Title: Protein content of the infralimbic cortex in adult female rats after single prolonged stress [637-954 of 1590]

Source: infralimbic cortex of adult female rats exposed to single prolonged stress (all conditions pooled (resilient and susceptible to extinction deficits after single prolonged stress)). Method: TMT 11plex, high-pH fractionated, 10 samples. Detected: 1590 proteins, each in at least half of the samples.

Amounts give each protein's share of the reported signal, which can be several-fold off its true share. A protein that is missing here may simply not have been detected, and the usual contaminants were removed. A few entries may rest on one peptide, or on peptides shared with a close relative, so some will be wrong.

637. Mapre2, Microtubule-associated protein RP/EB family member 2; 280 ppm
638. Hras, GTPase HRas; 280 ppm
639. Mgll, Monoglyceride lipase; 280 ppm
640. Hp1bp3, Heterochromatin protein 1-binding protein 3; 280 ppm
641. Dlg3, Disks large homolog 3; 280 ppm
642. Add3, Gamma-adducin; 280 ppm
643. Rps15a, Small ribosomal subunit protein uS8; 280 ppm
644. Map1lc3a, Microtubule-associated protein 1 light chain 3 alpha; 270 ppm
645. Armc10, Armadillo repeat-containing protein 10; 270 ppm
646. Src, Proto-oncogene tyrosine-protein kinase Src; 270 ppm
647. Acy1a, Aminoacylase-1A; 270 ppm
648. Gna11, Guanine nucleotide-binding protein subunit alpha-11; 270 ppm
649. Cacnb4, Voltage-dependent L-type calcium channel subunit beta-4; 270 ppm
650. Ndufa5, NADH dehydrogenase [ubiquinone] 1 alpha subcomplex subunit 5; 270 ppm
651. Dnaja2, DnaJ homolog subfamily A member 2; 270 ppm
652. Gria1, Glutamate receptor 1; 270 ppm
653. Ykt6, Synaptobrevin homolog YKT6; 270 ppm
654. Slc2a3, Solute carrier family 2, facilitated glucose transporter member 3; 270 ppm
655. Mink1, Misshapen-like kinase 1; 270 ppm
656. Vps45, Vacuolar protein sorting-associated protein 45; 270 ppm
657. Fabp3, Fatty acid-binding protein, heart; 260 ppm
658. Arrb1, Beta-arrestin-1; 260 ppm
659. Grb2, Growth factor receptor-bound protein 2; 260 ppm
660. Dstn, Destrin; 260 ppm
661. Prep, Prolyl endopeptidase; 250 ppm
662. Hgs, Hepatocyte growth factor-regulated tyrosine kinase substrate; 250 ppm
663. Hpcal4, Hippocalcin-like protein 4; 250 ppm
664. Bpnt1, 3'(2'),5'-bisphosphate nucleotidase 1; 250 ppm
665. Rab1b, Ras-related protein Rab-1B; 250 ppm
666. Prkar1a, cAMP-dependent protein kinase type I-alpha regulatory subunit; 250 ppm
667. Gmps, GMP synthase [glutamine-hydrolyzing]; 250 ppm
668. Slc6a17, Sodium-dependent neutral amino acid transporter SLC6A17; 250 ppm
669. Clasp2, CLIP-associating protein 2; 250 ppm
670. Dctn4, Dynactin subunit 4; 250 ppm
671. Hint1, Adenosine 5'-monophosphoramidase HINT1; 250 ppm
672. Rps18, Small ribosomal subunit protein uS13; 250 ppm
673. Rida, 2-iminobutanoate/2-iminopropanoate deaminase; 250 ppm
674. Dnm3, Dynamin-3; 250 ppm
675. Ddt, D-dopachrome decarboxylase; 250 ppm
676. Hsd17b4, Peroxisomal multifunctional enzyme type 2; 250 ppm
677. Vps26a, Vacuolar protein sorting-associated protein 26A; 250 ppm
678. Psmb2, Proteasome subunit beta type-2; 240 ppm
679. Cbs, Cystathionine beta-synthase; 240 ppm
680. Fabp7, Fatty acid-binding protein, brain; 240 ppm
681. Rab18, Ras-related protein Rab-18; 240 ppm
682. Hnrnpm, Heterogeneous nuclear ribonucleoprotein M; 240 ppm
683. Nudt3, Diphosphoinositol polyphosphate phosphohydrolase 1; 240 ppm
684. Marcks, Myristoylated alanine-rich C-kinase substrate; 240 ppm
685. Mat2a, S-adenosylmethionine synthase isoform type-2; 240 ppm
686. Rps10, Small ribosomal subunit protein eS10; 240 ppm
687. Psma5, Proteasome subunit alpha type-5; 240 ppm
688. Snd1, Staphylococcal nuclease domain-containing protein 1; 240 ppm
689. Eci1, Enoyl-CoA delta isomerase 1, mitochondrial; 240 ppm
690. Cadm2, Cell adhesion molecule 2; 240 ppm
691. Nolc1, Nucleolar and coiled-body phosphoprotein 1; 240 ppm
692. Pi4ka, Phosphatidylinositol 4-kinase alpha; 240 ppm
693. Tpm1, Tropomyosin alpha-1 chain; 240 ppm
694. Acsl6, Long-chain-fatty-acid--CoA ligase 6; 240 ppm
695. Arhgef2, Rho guanine nucleotide exchange factor 2; 240 ppm
696. Naxe, NAD(P)H-hydrate epimerase; 240 ppm
697. Pspc1, Paraspeckle component 1; 240 ppm
698. Pcca, Propionyl-CoA carboxylase alpha chain, mitochondrial; 240 ppm
699. Atp5f1e, ATP synthase F(1) complex subunit epsilon, mitochondrial; 230 ppm
700. Wars1, Tryptophan--tRNA ligase, cytoplasmic; 230 ppm
701. Calb1, Calbindin; 230 ppm
702. Tollip, Toll-interacting protein; 230 ppm
703. Por, NADPH--cytochrome P450 reductase; 230 ppm
704. Ilf2, Interleukin enhancer-binding factor 2; 230 ppm
705. Syngr1, Synaptogyrin-1; 230 ppm
706. Gabra1, Gamma-aminobutyric acid receptor subunit alpha-1; 230 ppm
707. Psmb7, Proteasome subunit beta type-7; 230 ppm
708. Stoml2, Stomatin-like protein 2, mitochondrial; 230 ppm
709. Rpl34, Large ribosomal subunit protein eL34; 230 ppm
710. G6pdx, Glucose-6-phosphate 1-dehydrogenase; 230 ppm
711. Rhob, Rho-related GTP-binding protein RhoB; 230 ppm
712. Sfxn5, Sideroflexin-5; 230 ppm
713. Myo18a, Unconventional myosin-XVIIIa; 230 ppm
714. Grk2, Beta-adrenergic receptor kinase 1; 230 ppm
715. Coro1b, Coronin-1B; 230 ppm
716. Tomm34, Mitochondrial import receptor subunit TOM34; 230 ppm
717. Tprg1l, Tumor protein p63-regulated gene 1-like protein; 230 ppm
718. Cst3, Cystatin-C; 230 ppm
719. Ptgds, Prostaglandin-H2 D-isomerase; 230 ppm
720. Rpl24, Large ribosomal subunit protein eL24; 230 ppm
721. Mt-cyb, Cytochrome b; 220 ppm
722. Wasf1, Actin-binding protein WASF1; 220 ppm
723. Klc1, Kinesin light chain 1; 220 ppm
724. Camk2g, Calcium/calmodulin-dependent protein kinase type II subunit gamma; 220 ppm
725. Flot1, Flotillin-1; 220 ppm
726. Khdrbs1, KH domain-containing, RNA-binding, signal transduction-associated protein 1; 220 ppm
727. Calm3, Calmodulin-3; 220 ppm
728. Esd, S-formylglutathione hydrolase; 220 ppm
729. Nrdc, Nardilysin; 220 ppm
730. Caskin1, Caskin-1; 220 ppm
731. Ak4, Adenylate kinase 4, mitochondrial; 220 ppm
732. Ddx39b, Spliceosome RNA helicase Ddx39b; 220 ppm
733. Slc32a1, Vesicular inhibitory amino acid transporter; 220 ppm
734. Cttn, Src substrate cortactin; 220 ppm
735. Rock2, Rho-associated protein kinase 2; 220 ppm
736. Gucy1b1, Guanylate cyclase soluble subunit beta-1; 220 ppm
737. Psmc3, 26S proteasome regulatory subunit 6A; 220 ppm
738. Psmb4, Proteasome subunit beta type-4; 220 ppm
739. Acp1, Low molecular weight phosphotyrosine protein phosphatase; 220 ppm
740. Inpp4a, Inositol polyphosphate-4-phosphatase type I A; 220 ppm
741. Ngef, Ephexin-1; 220 ppm
742. Nme2, Nucleoside diphosphate kinase B; 220 ppm
743. Hibadh, 3-hydroxyisobutyrate dehydrogenase, mitochondrial; 210 ppm
744. Nudc, Nuclear migration protein nudC; 210 ppm
745. Dbnl, Drebrin-like protein; 210 ppm
746. Atxn10, Ataxin-10; 210 ppm
747. Mtarc2, Mitochondrial amidoxime reducing component 2; 210 ppm
748. Iqsec1, IQ motif and SEC7 domain-containing protein 1; 210 ppm
749. Samm50, Sorting and assembly machinery component 50 homolog; 210 ppm
750. Cisd1, CDGSH iron-sulfur domain-containing protein 1; 210 ppm
751. Scp2, Sterol carrier protein 2; 210 ppm
752. Anxa4, Annexin A4; 210 ppm
753. Snx3, Sorting nexin-3; 210 ppm
754. Rpl38, Large ribosomal subunit protein eL38; 210 ppm
755. Rpl29, Large ribosomal subunit protein eL29; 210 ppm
756. Septin4, Septin-4; 210 ppm
757. Cstb, Cystatin-B; 210 ppm
758. Pea15, Astrocytic phosphoprotein PEA-15; 210 ppm
759. Pepd, Xaa-Pro dipeptidase; 210 ppm
760. Mthfd1, C-1-tetrahydrofolate synthase, cytoplasmic; 210 ppm
761. Hpcal1, Hippocalcin-like protein 1; 210 ppm
762. Npm1, Nucleophosmin; 210 ppm
763. Txn, Thioredoxin; 210 ppm
764. Aldh4a1, Delta-1-pyrroline-5-carboxylate dehydrogenase, mitochondrial; 200 ppm
765. Sult4a1, Sulfotransferase 4A1; 200 ppm
766. Rars1, Arginine--tRNA ligase, cytoplasmic; 200 ppm
767. Nlgn3, Neuroligin-3; 200 ppm
768. Rps9, Small ribosomal subunit protein uS4; 200 ppm
769. Vars1, Valine--tRNA ligase; 200 ppm
770. Sfxn1, Sideroflexin-1; 200 ppm
771. Fabp5, Fatty acid-binding protein 5; 200 ppm
772. Chid1, Chitinase domain-containing protein 1; 200 ppm
773. Ppm1e, Protein phosphatase 1E; 200 ppm
774. Armt1, Damage-control phosphatase ARMT1; 200 ppm
775. Atp1b2, Sodium/potassium-transporting ATPase subunit beta-2; 200 ppm
776. Dbi, Acyl-CoA-binding protein; 200 ppm
777. Etfdh, Electron transfer flavoprotein-ubiquinone oxidoreductase, mitochondrial; 200 ppm
778. Psap, Prosaposin; 190 ppm
779. Ptges3, Prostaglandin E synthase 3; 190 ppm
780. Sgip1, SH3-containing GRB2-like protein 3-interacting protein 1; 190 ppm
781. Pa2g4, Proliferation-associated protein 2G4; 190 ppm
782. Cyth2, Cytohesin-2; 190 ppm
783. Rapgef2, Rap guanine nucleotide exchange factor 2; 190 ppm
784. Rps5, Small ribosomal subunit protein uS7; 190 ppm
785. Macf1, Microtubule-actin cross-linking factor 1; 190 ppm
786. Nptxr, Neuronal pentraxin receptor; 190 ppm
787. Rps23, Small ribosomal subunit protein uS12; 190 ppm
788. Madd, MAP kinase-activating death domain protein; 190 ppm
789. Slc4a10, Sodium-driven chloride bicarbonate exchanger; 190 ppm
790. Cox7a2, Cytochrome c oxidase subunit 7A2, mitochondrial; 190 ppm
791. Rab3gap2, Rab3 GTPase-activating protein non-catalytic subunit; 190 ppm
792. Sh3gl1, Endophilin-A2; 190 ppm
793. Slc4a4, Electrogenic sodium bicarbonate cotransporter 1; 190 ppm
794. Hbb, Hemoglobin subunit beta-1; 190 ppm
795. Kcna2, Potassium voltage-gated channel subfamily A member 2; 190 ppm
796. Nsfl1c, NSFL1 cofactor p47; 190 ppm
797. Prxl2a, Peroxiredoxin-like 2A; 190 ppm
798. Rpl23, Large ribosomal subunit protein uL14; 190 ppm
799. Echdc1, Ethylmalonyl-CoA decarboxylase; 190 ppm
800. Kars1, Lysine--tRNA ligase; 180 ppm
801. Pak3, Serine/threonine-protein kinase PAK 3; 180 ppm
802. Rpl10, Large ribosomal subunit protein uL16; 180 ppm
803. Rpn2, Dolichyl-diphosphooligosaccharide--protein glycosyltransferase subunit 2; 180 ppm
804. Cops3, COP9 signalosome complex subunit 3; 180 ppm
805. Lrp1, Prolow-density lipoprotein receptor-related protein 1; 180 ppm
806. Col1a1, Collagen alpha-1(I) chain; 180 ppm
807. Palm, Paralemmin-1; 180 ppm
808. Slc8a1, Sodium/calcium exchanger 1; 180 ppm
809. Dync1li2, Cytoplasmic dynein 1 light intermediate chain 2; 180 ppm
810. Eif5a, Eukaryotic translation initiation factor 5A-1; 180 ppm
811. Rpl11, Large ribosomal subunit protein uL5; 180 ppm
812. Rabggta, Geranylgeranyl transferase type-2 subunit alpha; 180 ppm
813. Git1, ARF GTPase-activating protein GIT1; 180 ppm
814. Trim28, Transcription intermediary factor 1-beta; 180 ppm
815. Slc6a1, Sodium- and chloride-dependent GABA transporter 1; 180 ppm
816. Dclk2, Serine/threonine-protein kinase DCLK2; 180 ppm
817. Elavl4, ELAV-like protein 4; 180 ppm
818. Gclc, Glutamate--cysteine ligase catalytic subunit; 170 ppm
819. Psma2, Proteasome subunit alpha type-2; 170 ppm
820. Grin2d, Glutamate receptor ionotropic, NMDA 2D; 170 ppm
821. Cplx2, Complexin-2; 170 ppm
822. Acadvl, Very long-chain specific acyl-CoA dehydrogenase, mitochondrial; 170 ppm
823. Ptpn11, Tyrosine-protein phosphatase non-receptor type 11; 170 ppm
824. Rpl17, Large ribosomal subunit protein uL22; 170 ppm
825. Ttyh1, Protein tweety homolog 1; 170 ppm
826. L1cam, Neural cell adhesion molecule L1; 170 ppm
827. Cpne7, Copine-7; 170 ppm
828. Dpp10, Inactive dipeptidyl peptidase 10; 170 ppm
829. Mat2b, Methionine adenosyltransferase 2 subunit beta; 170 ppm
830. Hnrnpf, Heterogeneous nuclear ribonucleoprotein F; 170 ppm
831. Gria3, Glutamate receptor 3; 170 ppm
832. Arf5, ADP-ribosylation factor 5; 170 ppm
833. Ppp1r9b, Neurabin-2; 170 ppm
834. Farsa, Phenylalanine--tRNA ligase alpha subunit; 170 ppm
835. Syt7, Synaptotagmin-7; 170 ppm
836. Csde1, Cold shock domain-containing protein E1; 170 ppm
837. Psmb6, Proteasome subunit beta type-6; 170 ppm
838. Rpn1, Dolichyl-diphosphooligosaccharide--protein glycosyltransferase subunit 1; 170 ppm
839. Cdc42bpb, Serine/threonine-protein kinase MRCK beta; 170 ppm
840. Map4, Microtubule-associated protein 4; 170 ppm
841. Gphn, Gephyrin; 170 ppm
842. Gja1, Gap junction alpha-1 protein; 170 ppm
843. S100b, Protein S100-B; 160 ppm
844. Nedd4, E3 ubiquitin-protein ligase NEDD4; 160 ppm
845. Ero1a, ERO1-like protein alpha; 160 ppm
846. Ruvbl1, RuvB-like 1; 160 ppm
847. Lmnb1, Lamin-B1; 160 ppm
848. Ogdhl, 2-oxoglutarate dehydrogenase-like, mitochondrial; 160 ppm
849. Rheb, GTP-binding protein Rheb; 160 ppm
850. Cops4, COP9 signalosome complex subunit 4; 160 ppm
851. Ppp1cc, Serine/threonine-protein phosphatase PP1-gamma catalytic subunit; 160 ppm
852. Hdgfl3, Hepatoma-derived growth factor-related protein 3; 160 ppm
853. Rps14, Small ribosomal subunit protein uS11; 160 ppm
854. Khsrp, Far upstream element-binding protein 2; 160 ppm
855. Cox7c, Cytochrome c oxidase subunit 7C, mitochondrial; 160 ppm
856. Cacybp, Calcyclin-binding protein; 160 ppm
857. Nrxn1, Neurexin-1; 160 ppm
858. Adk, Adenosine kinase; 160 ppm
859. Clip2, CAP-Gly domain-containing linker protein 2; 160 ppm
860. Cntnap1, Contactin-associated protein 1; 160 ppm
861. Farp1, FERM, ARHGEF and pleckstrin domain-containing protein 1; 160 ppm
862. Atp6v1f, V-type proton ATPase subunit F; 160 ppm
863. Tmem30a, Cell cycle control protein 50A; 160 ppm
864. Asns, Asparagine synthetase [glutamine-hydrolyzing]; 160 ppm
865. Enoph1, Enolase-phosphatase E1; 160 ppm
866. Eif4h, Eukaryotic translation initiation factor 4H; 160 ppm
867. Paics, Bifunctional phosphoribosylaminoimidazole carboxylase/phosphoribosylaminoimidazole succinocarboxamide synthetase; 160 ppm
868. Yes1, Tyrosine-protein kinase Yes; 160 ppm
869. Cmpk1, UMP-CMP kinase; 160 ppm
870. Ist1, IST1 homolog; 160 ppm
871. Mpst, 3-mercaptopyruvate sulfurtransferase; 160 ppm
872. Pafah1b3, Platelet-activating factor acetylhydrolase IB subunit alpha1; 160 ppm
873. Xpo1, Exportin-1; 160 ppm
874. Picalm, Phosphatidylinositol-binding clathrin assembly protein; 160 ppm
875. Nefh, Neurofilament heavy polypeptide; 160 ppm
876. Rpl28, Large ribosomal subunit protein eL28; 160 ppm
877. Rpl22, Large ribosomal subunit protein eL22; 160 ppm
878. Rps7, Small ribosomal subunit protein eS7; 160 ppm
879. Pacsin2, Protein kinase C and casein kinase substrate in neurons 2 protein; 150 ppm
880. Akap5, A-kinase anchor protein 5; 150 ppm
881. Mt-nd4, NADH-ubiquinone oxidoreductase chain 4; 150 ppm
882. Eif2s3, Eukaryotic translation initiation factor 2 subunit 3, X-linked; 150 ppm
883. Pdk2, [Pyruvate dehydrogenase (acetyl-transferring)] kinase isozyme 2, mitochondrial; 150 ppm
884. Txnl1, Thioredoxin-like protein 1; 150 ppm
885. Pgls, 6-phosphogluconolactonase; 150 ppm
886. Bsg, Basigin; 150 ppm
887. Crk, Adapter molecule crk; 150 ppm
888. Atp2b2, Plasma membrane calcium-transporting ATPase 2; 150 ppm
889. Rad23b, UV excision repair protein RAD23 homolog B; 150 ppm
890. Sgta, Small glutamine-rich tetratricopeptide repeat-containing protein alpha; 150 ppm
891. Mob4, MOB-like protein phocein; 150 ppm
892. Psmc4, 26S proteasome regulatory subunit 6B; 150 ppm
893. Ssb, Lupus La protein homolog; 150 ppm
894. Ak3, GTP:AMP phosphotransferase AK3, mitochondrial; 150 ppm
895. Ddost, Dolichyl-diphosphooligosaccharide--protein glycosyltransferase 48 kDa subunit; 150 ppm
896. Rpl9, Large ribosomal subunit protein uL6; 150 ppm
897. Prnp, Major prion protein; 140 ppm
898. Anp32a, Acidic leucine-rich nuclear phosphoprotein 32 family member A; 140 ppm
899. Cadm4, Cell adhesion molecule 4; 140 ppm
900. Abhd12, Lysophosphatidylserine lipase ABHD12; 140 ppm
901. Gstk1, Glutathione S-transferase kappa 1; 140 ppm
902. Gstt2, Glutathione S-transferase theta-2; 140 ppm
903. Atp6ap1, V-type proton ATPase subunit S1; 140 ppm
904. Cdc37, Hsp90 co-chaperone Cdc37; 140 ppm
905. Araf, Serine/threonine-protein kinase A-Raf; 140 ppm
906. Zwint, Outer kinetochore KNL1 complex subunit ZWINT; 140 ppm
907. Gsta4, Glutathione S-transferase alpha-4; 140 ppm
908. Cyb5r1, NADH-cytochrome b5 reductase 1; 140 ppm
909. Psmc5, 26S proteasome regulatory subunit 8; 140 ppm
910. Brsk1, Serine/threonine-protein kinase BRSK1; 140 ppm
911. Pdia4, Protein disulfide-isomerase A4; 140 ppm
912. Scn2a, Sodium channel protein type 2 subunit alpha; 140 ppm
913. Tpt1, Translationally-controlled tumor protein; 140 ppm
914. Lrrc59, Leucine-rich repeat-containing protein 59; 140 ppm
915. Txnrd1, Thioredoxin reductase 1, cytoplasmic; 140 ppm
916. Sar1b, Small COPII coat GTPase SAR1B; 140 ppm
917. Gna13, Guanine nucleotide-binding protein subunit alpha-13; 140 ppm
918. Ntm, Neurotrimin; 140 ppm
919. Fbxl16, F-box/LRR-repeat protein 16; 140 ppm
920. Osbpl1a, Oxysterol-binding protein-related protein 1; 140 ppm
921. Cdk5, Cyclin-dependent kinase 5; 140 ppm
922. Ptk2b, Protein-tyrosine kinase 2-beta; 140 ppm
923. Acaa2, 3-ketoacyl-CoA thiolase, mitochondrial; 140 ppm
924. Nova1, RNA-binding protein Nova-1; 140 ppm
925. Mark2, Serine/threonine-protein kinase MARK2; 140 ppm
926. Dync1i1, Cytoplasmic dynein 1 intermediate chain 1; 140 ppm
927. Itih3, Inter-alpha-trypsin inhibitor heavy chain H3; 140 ppm
928. Slc30a3, Probable proton-coupled zinc antiporter SLC30A3; 140 ppm
929. Pgp, Glycerol-3-phosphate phosphatase; 140 ppm
930. Ppp1r9a, Neurabin-1; 140 ppm
931. Ndrg3, Protein NDRG3; 140 ppm
932. Ptprs, Receptor-type tyrosine-protein phosphatase S; 140 ppm
933. Stxbp5, Syntaxin-binding protein 5; 140 ppm
934. Eif2s1, Eukaryotic translation initiation factor 2 subunit 1; 140 ppm
935. Ubr4, E3 ubiquitin-protein ligase UBR4; 140 ppm
936. P02262, Histone H2A type 1; 140 ppm
937. Gsr, Glutathione reductase; 140 ppm
938. Stx12, Syntaxin-12; 140 ppm
939. Hdhd2, Haloacid dehalogenase-like hydrolase domain-containing protein 2; 140 ppm
940. Slk, STE20-like serine/threonine-protein kinase; 140 ppm
941. Gabarapl2, Gamma-aminobutyric acid receptor-associated protein-like 2; 130 ppm
942. Kyat3, Kynurenine--oxoglutarate transaminase 3; 130 ppm
943. Glrx3, Glutaredoxin-3; 130 ppm
944. Dgkb, Diacylglycerol kinase beta; 130 ppm
945. Isyna1, Inositol-3-phosphate synthase 1; 130 ppm
946. Chordc1, Cysteine and histidine-rich domain-containing protein 1; 130 ppm
947. Atad3a, ATPase family AAA domain-containing protein 3A; 130 ppm
948. Apeh, Acylamino-acid-releasing enzyme; 130 ppm
949. Pgam5, Serine/threonine-protein phosphatase PGAM5, mitochondrial; 130 ppm
950. Fis1, Mitochondrial fission 1 protein; 130 ppm
951. Erlin2, Erlin-2; 130 ppm
952. Rpl23a, Large ribosomal subunit protein uL23; 130 ppm
953. Rab3b, Ras-related protein Rab-3B; 130 ppm
954. Rogdi, Protein rogdi homolog; 130 ppm